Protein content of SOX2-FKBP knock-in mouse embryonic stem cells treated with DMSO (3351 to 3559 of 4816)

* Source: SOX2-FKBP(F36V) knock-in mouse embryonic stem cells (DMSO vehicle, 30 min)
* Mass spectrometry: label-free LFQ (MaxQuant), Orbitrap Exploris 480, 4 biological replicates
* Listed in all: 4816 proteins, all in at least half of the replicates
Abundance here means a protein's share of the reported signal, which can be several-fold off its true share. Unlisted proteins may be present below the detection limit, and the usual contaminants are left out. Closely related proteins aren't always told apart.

Rank	Symbol	Protein id	Share (ppm)	Detected in
3351	Ehmt1	Q5DW34	28	4/4
3352	C2cd5	Q7TPS5	28	4/4
3353	Setd1a	E9PYH6	28	4/4
3354	Vamp7	P70280	28	4/4
3355	Washc1	Q8VDD8	28	4/4
3356	Rragc	Q99K70	28	4/4
3357	Gys1	Q9Z1E4	28	4/4
3358	Gpatch11	Q3UFS4	28	3/4
3359	Ptges2	Q8BWM0	28	4/4
3360	Ranbp10	Q6VN19	27	4/4
3361	Tut7	Q5BLK4	27	3/4
3362	Jmjd1c	Q69ZK6	27	4/4
3363	Eipr1	Q8K0G5	27	4/4
3364	Epcam	Q99JW5	27	4/4
3365	Nqo2	Q9JI75	27	4/4
3366	Gcdh	Q60759	27	4/4
3367	Jakmip1	Q8BVL9	27	4/4
3368	Aup1	P70295	27	3/4
3369	Kpna6	O35345	27	4/4
3370	Ehd4	Q9EQP2	27	4/4
3371	Pcca	Q91ZA3	27	4/4
3372	Ube3c	Q80U95	27	4/4
3373	Nck1	Q99M51	27	4/4
3374	Iqcb1	Q8BP00	27	4/4
3375	Fkbp2	P45878	27	4/4
3376	Haus7	Q8BKT8	27	4/4
3377	Anapc4	Q91W96	27	4/4
3378	Spice1	Q8C804	27	4/4
3379	Brca1	P48754	27	4/4
3380	Fgd1	P52734	27	4/4
3381	Tubgcp4	Q9D4F8	27	3/4
3382	Rprd2	Q6NXI6	27	4/4
3383	Rps6ka3	P18654	27	4/4
3384	Gls	D3Z7P3	27	4/4
3385	Ttc33	Q9D6K7	27	4/4
3386	Smap1	Q91VZ6	27	4/4
3387	Brcc3	P46737	27	4/4
3388	Pnpla6	Q3TRM4	27	4/4
3389	Bhmt	O35490	27	4/4
3390	Elmo2	Q8BHL5	27	4/4
3391	Arvcf	P98203	27	4/4
3392	Mcm3ap	Q9WUU9	27	4/4
3393	Nme7	Q9QXL8	27	4/4
3394	Nadk2	Q8C5H8	27	4/4
3395	Dcp2	Q9CYC6	27	4/4
3396	Ate1	Q9Z2A5	27	4/4
3397	Akap10	O88845	27	4/4
3398	Trappc12	Q8K2L8	27	4/4
3399	Spp1	P10923	27	4/4
3400	Slfn9	B1ARD6	27	4/4
3401	Tmtc3	Q8BRH0	27	4/4
3402	Stam	P70297	27	4/4
3403	Taok1	Q5F2E8	27	4/4
3404	Taf6	Q62311	27	4/4
3405	Virma	A2AIV2	27	4/4
3406	Cdca2	Q14B71	27	4/4
3407	Dip2b	Q3UH60	27	4/4
3408	Tbce	Q8CIV8	27	4/4
3409	Jmjd6	Q9ERI5	27	4/4
3410	Cox15	Q8BJ03	27	4/4
3411	Sel1l	Q9Z2G6	27	4/4
3412	Kbtbd8	Q3UQV5	27	4/4
3413	Cog6	Q8R3I3	27	4/4
3414	Sgo2a	Q7TSY8	27	4/4
3415	Cdca3	Q99M54	27	3/4
3416	Mindy1	Q76LS9	26	4/4
3417	Gadd45gip1	Q9CR59	26	4/4
3418	Ctu1	Q99J10	26	4/4
3419	Topbp1	Q6ZQF0	26	4/4
3420	Dab2ip	Q3UHC7	26	4/4
3421	Scyl2	Q8CFE4	26	4/4
3422	Gtf3c4	Q8BMQ2	26	4/4
3423	Stk4	Q9JI11	26	3/4
3424	Cpsf4	Q8BQZ5	26	4/4
3425	Smg7	Q5RJH6	26	4/4
3426	Haus4	Q8BFT2	26	4/4
3427	Cdca7	Q9D0M2	26	3/4
3428	Akap8l	Q9R0L7	26	4/4
3429	Cux1	P70403	26	3/4
3430	Dnajc6	Q80TZ3	26	3/4
3431	Osbpl11	Q8CI95	26	4/4
3432	Ripk3	Q9QZL0	26	4/4
3433	Rdh13	Q8CEE7	26	4/4
3434	Tars2	Q3UQ84	26	4/4
3435	Scrib	Q80U72	26	4/4
3436	Vps11	Q91W86	26	4/4
3437	Q8C5K5	Q8C5K5	26	3/4
3438	Slc7a3	P70423	26	2/4
3439	Khdc4	Q3TCX3	26	3/4
3440	Dennd2b	Q924W7	26	2/4
3441	Pithd1	Q8BWR2	26	4/4
3442	Nradd	Q8CJ26	26	4/4
3443	Dis3l2	Q8CI75	26	4/4
3444	Numb	Q9QZS3	26	4/4
3445	Bcl2l14	Q9CPT0	26	4/4
3446	Parl	Q5XJY4	26	3/4
3447	Vps52	Q8C754	26	4/4
3448	Stxbp3	Q60770	26	4/4
3449	Nadk	P58058	26	4/4
3450	Dck	P43346	26	4/4
3451	Nipsnap3b	Q9CQE1	26	4/4
3452	Cdc42bpb	Q7TT50	26	4/4
3453	Ehmt2	Q9Z148	26	4/4
3454	Mrpl28	Q9D1B9	26	4/4
3455	Cenpu	Q8C4M7	26	4/4
3456	Morc2a	Q69ZX6	26	4/4
3457	Cox7a2l	Q61387	26	3/4
3458	Camsap3	Q80VC9	26	4/4
3459	Q91V76	Q91V76	26	4/4
3460	Polr2i	P60898	26	4/4
3461	Unc119b	Q8C4B4	26	4/4
3462	Rrp36	Q3UFY0	26	4/4
3463	Zfp120	Q8BZW4	26	4/4
3464	Nek1	P51954	26	3/4
3465	Gfm2	Q8R2Q4	26	4/4
3466	Gabpb1	Q00420	26	3/4
3467	Cyth2	P63034	26	4/4
3468	Tubgcp2	Q921G8	26	4/4
3469	Dlgap4	B1AZP2	26	4/4
3470	Med22	Q62276	26	4/4
3471	Ppip5k2	Q6ZQB6	26	4/4
3472	Pex3	Q9QXY9	26	3/4
3473	Setd2	E9Q5F9	26	4/4
3474	Irf2bp1	Q8R3Y8	26	4/4
3475	RO60	O08848	26	4/4
3476	Taf2	Q8C176	26	4/4
3477	Q8R3Y5	Q8R3Y5	26	4/4
3478	Brd1	G5E8P1	26	4/4
3479	Cxxc1	Q9CWW7	26	4/4
3480	Ntan1	Q64311	26	3/4
3481	Foxk2	Q3UCQ1	26	3/4
3482	Mllt10	O54826	25	4/4
3483	Cog7	Q3UM29	25	3/4
3484	Trappc5	Q9CQA1	25	4/4
3485	Hic2	Q9JLZ6	25	4/4
3486	Kcmf1	Q80UY2	25	4/4
3487	Armc8	Q9DBR3	25	4/4
3488	Gla	P51569	25	4/4
3489	Rpp14	Q9CQH8	25	4/4
3490	Cnot8	Q9D8X5	25	2/4
3491	Strip1	Q8C079	25	3/4
3492	Bclaf3	A2AG58	25	4/4
3493	Txnrd3	Q99MD6	25	4/4
3494	Smg1	Q8BKX6	25	4/4
3495	Med23	Q80YQ2	25	4/4
3496	Gpatch8	A2A6A1	25	4/4
3497	Mcl1	P97287	25	4/4
3498	Psmg3	Q9CZH3	25	3/4
3499	Pphln1	Q8K2H1	25	4/4
3500	Drosha	Q5HZJ0	25	4/4
3501	Itch	Q8C863	25	4/4
3502	Grk6	O70293	25	3/4
3503	Brca2	P97929	25	4/4
3504	Pias4	Q9JM05	25	4/4
3505	Commd2	Q8BXC6	25	4/4
3506	Commd5	Q8R395	25	4/4
3507	Poglut2	Q9JHP7	25	3/4
3508	Kat8	Q9D1P2	25	4/4
3509	Kmt2b	O08550	25	4/4
3510	Arnt	P53762	25	4/4
3511	Ecpas	Q6PDI5	25	4/4
3512	Rbm45	Q8BHN5	25	4/4
3513	Exoc2	Q9D4H1	25	4/4
3514	Slk	O54988	25	4/4
3515	Polb	Q8K409	25	4/4
3516	Pld3	O35405	25	3/4
3517	Diaph2	O70566	25	4/4
3518	Mrpl38	Q8K2M0	25	4/4
3519	Nceh1	Q8BLF1	25	3/4
3520	Cybc1	Q3TYS2	25	3/4
3521	Gga1	Q8R0H9	25	4/4
3522	Decr1	Q9CQ62	25	3/4
3523	Mrpl21	Q9D1N9	25	3/4
3524	Pc	Q05920	25	4/4
3525	Atf2	P16951	25	4/4
3526	Tst	P52196	25	4/4
3527	Exoc1	Q8R3S6	25	4/4
3528	Map2k7	Q8CE90	25	4/4
3529	Dpp9	Q8BVG4	25	3/4
3530	Terf2	O35144	25	4/4
3531	Clp1	Q99LI9	25	4/4
3532	Rrp8	Q9DB85	25	4/4
3533	Ptcd2	Q8R3K3	25	4/4
3534	Trappc13	Q3TIR1	25	4/4
3535	Kank2	Q8BX02	25	4/4
3536	Lamb1	P02469	25	4/4
3537	Bud13	Q8R149	25	4/4
3538	Taf6l	Q8R2K4	25	4/4
3539	Amdhd2	Q8JZV7	25	4/4
3540	Lrch4	Q921G6	25	4/4
3541	Eif2ak2	Q03963	25	4/4
3542	Aasdh	Q80WC9	24	2/4
3543	Mybl2	P48972	24	4/4
3544	Phactr4	Q501J7	24	4/4
3545	Tmem201	A2A8U2	24	4/4
3546	Pgm1	Q9D0F9	24	4/4
3547	Sema4b	Q62179	24	4/4
3548	Eps8l2	Q99K30	24	4/4
3549	Actr8	Q8R2S9	24	4/4
3550	Erf	P70459	24	4/4
3551	Nfx1	B1AY10	24	4/4
3552	Lcp1	Q61233	24	4/4
3553	Gigyf1	Q99MR1	24	3/4
3554	Ppp1r9b	Q6R891	24	4/4
3555	Hikeshi	Q9DD02	24	4/4
3556	Ndufaf1	Q9CWX2	24	4/4
3557	Luzp1	Q8R4U7	24	4/4
3558	Vti1b	O88384	24	4/4
3559	Atxn3	Q9CVD2	24	4/4